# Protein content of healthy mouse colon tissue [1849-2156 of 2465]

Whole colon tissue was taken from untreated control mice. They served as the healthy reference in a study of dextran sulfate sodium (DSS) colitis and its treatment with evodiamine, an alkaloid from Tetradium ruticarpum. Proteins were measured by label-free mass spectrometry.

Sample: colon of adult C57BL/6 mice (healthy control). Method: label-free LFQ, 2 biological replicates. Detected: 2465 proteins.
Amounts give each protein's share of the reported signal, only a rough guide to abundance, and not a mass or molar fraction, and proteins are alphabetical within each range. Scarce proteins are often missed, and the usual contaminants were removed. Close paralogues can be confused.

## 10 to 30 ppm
- 1810065E05Rik UPAR/Ly6 domain-containing protein [Q9D8K1]
- Aamdc Mth938 domain-containing protein [Q8R0P4]
- Abcc3 ATP-binding cassette sub-family C member 3 [B2RX12]
- Abcf2 ATP-binding cassette sub-family F member 2 [Q99LE6]
- Abi1 Abl interactor 1 [B7ZCU2]
- Abi3bp Abi3bp protein [B2RWZ0]
- Abr Active breakpoint cluster region-related protein [Q5SSL4]
- Acadsb Short/branched chain specific acyl-CoA dehydrogenase, mitochondrial [Q9DBL1]
- Acap2 Arf-GAP with coiled-coil, ANK repeat and PH domain-containing protein 2 [Q6ZQK5]
- Acin1 Apoptotic chromatin condensation inducer in the nucleus [Q9JIX8]
- Acot11 Acyl-coenzyme A thioesterase 11 [Q8VHQ9]
- Acp5 Tartrate-resistant acid phosphatase type 5 [Q05117]
- Acp6 Lysophosphatidic acid phosphatase type 6 [Q8BP40]
- Acyp2 Acylphosphatase-2 [P56375]
- Agrn Agrin [A2ASQ1]
- Akap12 A-kinase anchor protein 12 [Q9WTQ5]
- Akap8 A-kinase anchor protein 8 [Q9DBR0]
- Akr1c12 Aldo-keto reductase a [Q9JLI0]
- Ank3 Ankyrin-3 [Q9QXH1]
- Ano10 Anoctamin-10 [Q8BH79]
- Anxa13 Annexin A13 [Q99JG3]
- Apoh Beta-2-glycoprotein 1 [Q01339]
- Appl1 DCC-interacting protein 13-alpha [Q8K3H0]
- Appl2 DCC-interacting protein 13-beta [Q8K3G9]
- Arfgap1 ADP-ribosylation factor GTPase-activating protein 1 [Q9EPJ9]
- Arhgap17 Rho GTPase-activating protein 17 [Q3UIA2]
- Arih1 E3 ubiquitin-protein ligase ARIH1 [Q9Z1K5]
- Arl3 ADP-ribosylation factor-like protein 3 [Q9WUL7]
- Arl8b/Arl8a ADP-ribosylation factor-like protein 8B [Q9CQW2]
- Armc10 Armadillo repeat-containing protein 10 [Q9D0L7]
- Atp6v0a1 V-type proton ATPase 116 kDa subunit a 1 [Q9Z1G4]
- Atp6v1c1 V-type proton ATPase subunit C 1 [Q9Z1G3]
- Atp6v1e1 V-type proton ATPase subunit E 1 [P50518]
- Atp6v1h V-type proton ATPase subunit H [Q8BVE3]
- Bcam Basal cell adhesion molecule [Q9R069]
- Btf3l4 Transcription factor BTF3 homolog 4 [Q9CQH7]
- Bzw2 eIF5-mimic protein 1 [Q91VK1]
- Camk2g Calcium/calmodulin-dependent protein kinase type II subunit gamma [Q923T9]
- Cant1 Soluble calcium-activated nucleotidase 1 [Q8VCF1]
- Cars1 Cysteine--tRNA ligase, cytoplasmic [Q9ER72]
- Cask Peripheral plasma membrane protein CASK [O70589]
- Cc2d1a Coiled-coil and C2 domain-containing protein 1A [Q8K1A6]
- Cdk17 Cyclin-dependent kinase 17 [Q8K0D0]
- Celf1 CUGBP Elav-like family member 1 [P28659]
- Cfb Complement factor B [P04186]
- Cfh Complement factor H [P06909]
- Cgref1 Cell growth regulator with EF hand domain protein 1 [Q8R1U2]
- Cherp Calcium homeostasis endoplasmic reticulum protein [Q8CGZ0]
- Chga Chromogranin-A [P26339]
- Chmp1b1/Chmp1b2 Charged multivesicular body protein 1B1 [Q99LU0]
- Ciapin1 Anamorsin [Q8WTY4]
- Ckap5 Cytoskeleton-associated protein 5 [A2AGT5]
- Clu Clusterin [Q06890]
- Cmpk2 UMP-CMP kinase 2, mitochondrial [Q3U5Q7]
- Cnot1 CCR4-NOT transcription complex subunit 1 [Q6ZQ08]
- Cnp 2',3'-cyclic-nucleotide 3'-phosphodiesterase [P16330]
- Cnpy4 Protein canopy homolog 4 [Q8BQ47]
- Cog1 Conserved oligomeric Golgi complex subunit 1 [Q9Z160]
- Cog3 Conserved oligomeric Golgi complex subunit 3 [Q8CI04]
- Colgalt1 Procollagen galactosyltransferase 1 [Q8K297]
- Cops6 COP9 signalosome complex subunit 6 [O88545]
- Copz1 Coatomer subunit zeta-1 [P61924]
- Coro7 Coronin-7 [Q9D2V7]
- Cpsf6 Cleavage and polyadenylation specificity factor subunit 6 [Q6NVF9]
- Cr1l Complement component receptor 1-like protein [Q64735]
- Crem Cyclic AMP-dependent transcription factor ATF-1 [D3Z7P7]
- Cryz Quinone oxidoreductase [P47199]
- Csk Tyrosine-protein kinase CSK [P41241]
- Ctps1 CTP synthase 1 [P70698]
- Cul4a Cullin-4A [Q3TCH7]
- Cyp20a1 Cytochrome P450 20A1 [Q8BKE6]
- Dcun1d1 DCN1-like protein 1 [Q9QZ73]
- Ddx23 Probable ATP-dependent RNA helicase DDX23 [D3Z0M9]
- Dkc1 H/ACA ribonucleoprotein complex subunit DKC1 [Q9ESX5]
- Dnajc13 DnaJ heat shock protein family (Hsp40) member C13 [G3X922]
- Dock7 Dedicator of cytokinesis protein 7 [Q8R1A4]
- Drap1 Dr1-associated corepressor [Q9D6N5]
- Drg1 Developmentally-regulated GTP-binding protein 1 [P32233]
- Ebp 3-beta-hydroxysteroid-Delta(8),Delta(7)-isomerase [P70245]
- Eef1e1 Eukaryotic translation elongation factor 1 epsilon-1 [Q9D1M4]
- Ehhadh Peroxisomal bifunctional enzyme [Q9DBM2]
- Emc2 ER membrane protein complex subunit 2 [Q9CRD2]
- Emc7 Endoplasmic reticulum membrane protein complex subunit 7 [Q9EP72]
- Emc8 ER membrane protein complex subunit 8 [O70378]
- Enah Protein enabled homolog [Q03173]
- Epb41l3 Band 4.1-like protein 3 [Q9WV92]
- Eps15l1 Epidermal growth factor receptor substrate 15-like 1 [Q60902]
- Ero1b ERO1-like protein beta [Q8R2E9]
- Ewsr1 RNA-binding protein EWS [Q61545]
- Faf2 FAS-associated factor 2 [Q3TDN2]
- Fam98c Family with sequence similarity 98, member C [E9PYD1]
- Fdx1 Adrenodoxin, mitochondrial [P46656]
- Fhl2 Four and a half LIM domains protein 2 [O70433]
- Filip1l Filamin A-interacting protein 1-like [Q6P6L0]
- Fkbp5 Peptidyl-prolyl cis-trans isomerase FKBP5 [Q64378]
- Fmo2 Dimethylaniline monooxygenase [N-oxide-forming] 2 [Q8K2I3]
- Fnbp1 Formin-binding protein 1 [Q80TY0]
- Fth1 Ferritin heavy chain [P09528]
- Gadd45gip1 Large ribosomal subunit protein mL64 [Q9CR59]
- Gbp3 Guanylate-binding protein 3 [Q61107]
- Gcat 2-amino-3-ketobutyrate coenzyme A ligase, mitochondrial [O88986]
- Gcc2 GRIP and coiled-coil domain-containing protein 2 [Q8CHG3]
- Gcg Pro-glucagon [P55095]
- Gdpd1 Lysophospholipase D GDPD1 [Q9CRY7]
- Ggt5 Glutathione hydrolase 5 proenzyme [Q9Z2A9]
- Gipc2 PDZ domain-containing protein GIPC2 [Q9Z2H7]
- Glb1 Beta-galactosidase [P23780]
- Glrx5 Glutaredoxin-related protein 5, mitochondrial [Q80Y14]
- Gltp Glycolipid transfer protein [Q9JL62]
- Gna13 Guanine nucleotide-binding protein subunit alpha-13 [P27601]
- Gnaq Guanine nucleotide-binding protein G(q) subunit alpha [P21279]
- Gnpda1/Gnpda2 Glucosamine-6-phosphate deaminase 1 [O88958]
- Golga2 Golgin subfamily A member 2 [Q921M4]
- Golga5 Golgin subfamily A member 5 [Q9QYE6]
- Golph3 Golgi phosphoprotein 3 [Q9CRA5]
- Grem1/Grem2 Gremlin-1 [O70326]
- Hcls1 Hematopoietic lineage cell-specific protein [P49710]
- Hdhd2 Haloacid dehalogenase-like hydrolase domain-containing protein 2 [Q3UGR5]
- Hm13 Signal peptide peptidase [Q9D8V0]
- Hmgcl Hydroxymethylglutaryl-CoA lyase, mitochondrial [P38060]
- Hmgcs1 Hydroxymethylglutaryl-CoA synthase, cytoplasmic [Q8JZK9]
- Hmgn5 High mobility group nucleosome-binding domain-containing protein 5 [Q9JL35]
- Hnrnpul1 Heterogeneous nuclear ribonucleoprotein U-like protein 1 [Q8VDM6]
- Hspa4l Heat shock 70 kDa protein 4L [P48722]
- Ifitm3/Ifitm2 Interferon-induced transmembrane protein 3 [Q9CQW9]
- Igbp1 Immunoglobulin-binding protein 1 [Q61249]
- Itgb2 Integrin beta-2 [P11835]
- Itih1 Inter-alpha-trypsin inhibitor heavy chain H1 [Q61702]
- Itih5 Inter-alpha-trypsin inhibitor heavy chain H5 [Q8BJD1]
- Itpr3 Inositol 1,4,5-trisphosphate-gated calcium channel ITPR3 [P70227]
- Kctd12 BTB/POZ domain-containing protein KCTD12 [Q6WVG3]
- Klc1 Kinesin light chain 1 [Q5UE59]
- Larp1 La-related protein 1 [Q6ZQ58]
- Ldb3 LIM domain-binding protein 3 [Q9JKS4]
- Lmf2 Lipase maturation factor 2 [Q8C3X8]
- Lnpep Leucyl-cystinyl aminopeptidase [Q8C129]
- Lrpap1 Alpha-2-macroglobulin receptor-associated protein [P55302]
- Lrrfip1 Leucine-rich repeat flightless-interacting protein 1 [Q3UZ39]
- Lsm4 U6 snRNA-associated Sm-like protein LSm4 [Q9QXA5]
- Luc7l3 Luc7-like protein 3 [Q5SUF2]
- Lypla2 Acyl-protein thioesterase 2 [Q9WTL7]
- Lyz2/Lyz1 Lysozyme C-2 [P08905]
- Man1a1 Mannosyl-oligosaccharide 1,2-alpha-mannosidase IA [P45700]
- Man2b1 Lysosomal alpha-mannosidase [O09159]
- Map1b Microtubule-associated protein 1B [P14873]
- Mapk13 Mitogen-activated protein kinase 13 [Q9Z1B7]
- Mapre3 Microtubule-associated protein RP/EB family member 3 [Q6PER3]
- Mavs Mitochondrial antiviral-signaling protein [Q8VCF0]
- Mcm2 DNA replication licensing factor MCM2 [P97310]
- Mdp1 Magnesium-dependent phosphatase 1 [Q9D967]
- Mfap1 Microfibrillar-associated protein 1 [Q9CQU1]
- Mical1 [F-actin]-monooxygenase MICAL1 [Q8VDP3]
- Mien1 Migration and invasion enhancer 1 [Q9CQ86]
- Mogs Mannosyl-oligosaccharide glucosidase [Q80UM7]
- Mrc1 Macrophage mannose receptor 1 [Q61830]
- Mri1 Methylthioribose-1-phosphate isomerase [Q9CQT1]
- Mrpl37 Large ribosomal subunit protein mL37 [Q921S7]
- Mrps22 Small ribosomal subunit protein mS22 [Q9CXW2]
- Msi2 RNA-binding protein Musashi homolog 2 [Q920Q6]
- Msrb3 Methionine-R-sulfoxide reductase B3, mitochondrial [Q8BU85]
- Mtap S-methyl-5'-thioadenosine phosphorylase [Q9CQ65]
- Mtatp6 ATP synthase F(0) complex subunit a [P00848]
- Mtnd1 NADH-ubiquinone oxidoreductase chain 1 [P03888]
- Mtrex Exosome RNA helicase MTR4 [Q9CZU3]
- Muc17 Mucin 17, cell surface associated [E9PWP7]
- Myh10 Myosin-10 [Q61879]
- Myo15b Myosin XVB [I7HPW8]
- Myo1b Unconventional myosin-Ib [P46735]
- Myo1e Unconventional myosin-Ie [E9Q634]
- Nagk N-acetyl-D-glucosamine kinase [Q9QZ08]
- Napg Gamma-soluble NSF attachment protein [Q9CWZ7]
- Ncbp1 Nuclear cap-binding protein subunit 1 [Q3UYV9]
- Ndufb11 NADH dehydrogenase [ubiquinone] 1 beta subcomplex subunit 11, mitochondrial [O09111]
- Nek7 Serine/threonine-protein kinase Nek7 [Q9ES74]
- Nfs1 Cysteine desulfurase [Q9Z1J3]
- Nfu1 NFU1 iron-sulfur cluster scaffold homolog, mitochondrial [Q9QZ23]
- Nln Neurolysin, mitochondrial [Q91YP2]
- Nmi N-myc-interactor [O35309]
- Nmt1 Glycylpeptide N-tetradecanoyltransferase 1 [O70310]
- Nolc1 Nucleolar and coiled-body phosphoprotein 1 [E9Q5C9]
- Npl N-acetylneuraminate lyase [Q9DCJ9]
- Nqo2 Ribosyldihydronicotinamide dehydrogenase [quinone] [Q9JI75]
- Nsun2 RNA cytosine C(5)-methyltransferase NSUN2 [Q1HFZ0]
- Nudcd2 NudC domain-containing protein 2 [Q9CQ48]
- Nudt16 U8 snoRNA-decapping enzyme [Q6P3D0]
- Nudt2 Bis(5'-nucleosyl)-tetraphosphatase [asymmetrical] [P56380]
- Nudt21 Cleavage and polyadenylation specificity factor subunit 5 [Q9CQF3]
- Nup133 Nuclear pore complex protein Nup133 [Q8R0G9]
- Nup62 Nuclear pore glycoprotein p62 [Q63850]
- P01668 Ig kappa chain V-III region PC 7210
- Pafah2 Platelet-activating factor acetylhydrolase 2, cytoplasmic [Q8VDG7]
- Parp9 Protein mono-ADP-ribosyltransferase PARP9 [Q8CAS9]
- Pawr PRKC apoptosis WT1 regulator protein [Q925B0]
- Pcbd1 Pterin-4-alpha-carbinolamine dehydratase [P61458]
- Pck1 Phosphoenolpyruvate carboxykinase, cytosolic [GTP] [Q9Z2V4]
- Pcnp PEST proteolytic signal-containing nuclear protein [Q6P8I4]
- Pcyt1a Choline-phosphate cytidylyltransferase A [P49586]
- Pdap1 28 kDa heat- and acid-stable phosphoprotein [Q3UHX2]
- Pde5a cGMP-specific 3',5'-cyclic phosphodiesterase [Q8CG03]
- Pdk3 [Pyruvate dehydrogenase (acetyl-transferring)] kinase isozyme 3, mitochondrial [Q922H2]
- Pigs GPI-anchor transamidase component PIGS [Q6PD26]
- Plaa Phospholipase A-2-activating protein [P27612]
- Plaat3 Phospholipase A and acyltransferase 3 [Q8R3U1]
- Plg Plasminogen [P20918]
- Pls3 Plastin-3 [Q99K51]
- Plvap Plasmalemma vesicle-associated protein [Q91VC4]
- Pmpca Mitochondrial-processing peptidase subunit alpha [Q9DC61]
- Pmpcb Mitochondrial-processing peptidase subunit beta [Q9CXT8]
- Ppcs Phosphopantothenate--cysteine ligase [Q8VDG5]
- Ppih Peptidyl-prolyl cis-trans isomerase H [Q9D868]
- Ppm1g Protein phosphatase 1G [Q61074]
- Preb Guanine nucleotide-exchange factor SEC12 [Q9WUQ2]
- Prkg1 cGMP-dependent protein kinase 1 [P0C605]
- Prmt5 Protein arginine N-methyltransferase 5 [Q8CIG8]
- Prps2 Ribose-phosphate pyrophosphokinase 2 [Q9CS42]
- Prpsap1 Phosphoribosyl pyrophosphate synthase-associated protein 1 [Q9D0M1]
- Prrc1 Protein PRRC1 [Q3UPH1]
- Psmd9 26S proteasome non-ATPase regulatory subunit 9 [Q9CR00]
- Ptp4a2 Protein tyrosine phosphatase type IVA 2 [O70274]
- Ptprc Receptor-type tyrosine-protein phosphatase C [P06800]
- Ptrh2 Peptidyl-tRNA hydrolase 2, mitochondrial [Q8R2Y8]
- Q7TS98 Anti-colorectal carcinoma light chain
- Qsox1 Sulfhydryl oxidase 1 [Q8BND5]
- Rab21 Ras-related protein Rab-21 [P35282]
- Rab27a Ras-related protein Rab-27A [Q9ERI2]
- Rab5b Ras-related protein Rab-5B [P61021]
- Ranbp2 E3 SUMO-protein ligase RanBP2 [Q9ERU9]
- Ranbp3 Ran-binding protein 3 [Q9CT10]
- Rap1a Ras-related protein Rap-1A [P62835]
- Rbm8a RNA-binding protein 8A [Q9CWZ3]
- Rcn3 Reticulocalbin-3 [Q8BH97]
- Rdh11 Retinol dehydrogenase 11 [Q9QYF1]
- Rdh14 Retinol dehydrogenase 14 [Q9ERI6]
- Rdx Radixin [P26043]
- Reg1 Lithostathine-1 [P43137]
- Rnps1 RNA-binding protein with serine-rich domain 1 [Q99M28]
- Rp2 Protein XRP2 [Q9EPK2]
- Rrm1 Ribonucleoside-diphosphate reductase large subunit [P07742]
- Rufy1 RUN and FYVE domain-containing protein 1 [Q8BIJ7]
- S100a4 Protein S100-A4 [P07091]
- S100a9 Protein S100-A9 [P31725]
- Sart3 Spliceosome associated factor 3, U4/U6 recycling protein [Q9JLI8]
- Scn7a Sodium channel protein type 7 subunit alpha [B1AYL1]
- Sec24a Protein transport protein Sec24A [Q3U2P1]
- Serpina1b Alpha-1-antitrypsin 1-2 [P22599]
- Serpini2 Serpin I2 [Q9JK88]
- Sf3b6 Splicing factor 3B subunit 6 [P59708]
- Sfxn1 Sideroflexin-1 [Q99JR1]
- Sh3gl1 Endophilin-A2 [Q62419]
- Shtn1 Shootin-1 [Q8K2Q9]
- Sigmar1 Sigma non-opioid intracellular receptor 1 [O55242]
- Skt Sickle tail protein [A2AQ25]
- Slc26a2 Sulfate transporter [Q62273]
- Slc26a3 Chloride anion exchanger [Q9WVC8]
- Slc33a1 Acetyl-coenzyme A transporter 1 [Q99J27]
- Smpd2 Sphingomyelin phosphodiesterase 2 [O70572]
- Smpd3 Sphingomyelin phosphodiesterase 3 [Q9JJY3]
- Snap23 Synaptosomal-associated protein 23 [O09044]
- Son Protein SON [Q9QX47]
- Spint2 Kunitz-type protease inhibitor 2 [Q9WU03]
- Srp54 Signal recognition particle subunit SRP54 [P14576]
- Srp9 Signal recognition particle 9 kDa protein [P49962]
- Srpra Signal recognition particle receptor subunit alpha [Q9DBG7]
- Srrm2 Serine/arginine repetitive matrix protein 2 [Q8BTI8]
- Srsf11 Serine and arginine-rich splicing factor 11 [D6RE22]
- Srsf4 Serine/arginine-rich splicing factor 4 [Q8VE97]
- Ssbp1 Single-stranded DNA-binding protein, mitochondrial [Q9CYR0]
- Ssrp1 FACT complex subunit SSRP1 [Q08943]
- Stag2/Stag1 Cohesin subunit SA-2 [O35638]
- Stk39 STE20/SPS1-related proline-alanine-rich protein kinase [Q9Z1W9]
- Stom Stomatin [P54116]
- Sun1 SUN domain-containing protein 1 [Q9D666]
- Suox Sulfite oxidase, mitochondrial [Q8R086]
- Swap70 Switch-associated protein 70 [Q6A028]
- Syvn1 E3 ubiquitin-protein ligase synoviolin [Q9DBY1]
- Tbl2 Transducin beta-like protein 2 [Q9R099]
- Tcaf2 TRPM8 channel-associated factor 2 [Q921K8]
- Tcea1 Transcription elongation factor A protein 1 [P10711]
- Tgm4 Protein-glutamine gamma-glutamyltransferase 4 [Q8BZH1]
- Timm9 Mitochondrial import inner membrane translocase subunit Tim9 [Q9WV98]
- Tiprl TIP41-like protein [Q8BH58]
- Tjp3 Tight junction protein ZO-3 [Q9QXY1]
- Tm9sf1 Transmembrane 9 superfamily member 1 [Q9DBU0]
- Tmem11 Transmembrane protein 11, mitochondrial [Q8BK08]
- Tmt1b Thiol S-methyltransferase TMT1B [Q9DD20]
- Tmx2 Thioredoxin-related transmembrane protein 2 [Q9D710]
- Tnks1bp1 182 kDa tankyrase-1-binding protein [P58871]
- Trabd TraB domain-containing protein [Q99JY4]
- Trip10 Cdc42-interacting protein 4 [Q8CJ53]
- Trnt1 CCA tRNA nucleotidyltransferase 1, mitochondrial [Q8K1J6]
- Trpm4 Transient receptor potential cation channel subfamily M member 4 [Q7TN37]
- Tsfm Elongation factor Ts, mitochondrial [Q9CZR8]
- Tsg101 Tumor susceptibility gene 101 protein [Q61187]
- Tsnax Translin-associated protein X [Q9QZE7]
- Tubb6 Tubulin beta-6 chain [Q922F4]
- U2af1 Splicing factor U2AF 35 kDa subunit [Q9D883]
- Uap1l1 UDP-N-acetylhexosamine pyrophosphorylase-like protein 1 [Q3TW96]
- Uba6 Ubiquitin-like modifier-activating enzyme 6 [Q8C7R4]
- Ube2z Ubiquitin-conjugating enzyme E2 Z [Q3UE37]
- Ublcp1 Ubiquitin-like domain-containing CTD phosphatase 1 [Q8BGR9]
- Ubtf Nucleolar transcription factor 1 [P25976]
- Ubxn1 UBX domain-containing protein 1 [Q922Y1]
- Unc45a Protein unc-45 homolog A [Q99KD5]
- Ush1c Harmonin [Q9ES64]
- Usp47 Ubiquitin carboxyl-terminal hydrolase 47 [Q8BY87]
- Vip VIP peptides [P32648]
- Vps13c Intermembrane lipid transfer protein VPS13C [Q8BX70]
- Vwf von Willebrand factor [Q8CIZ8]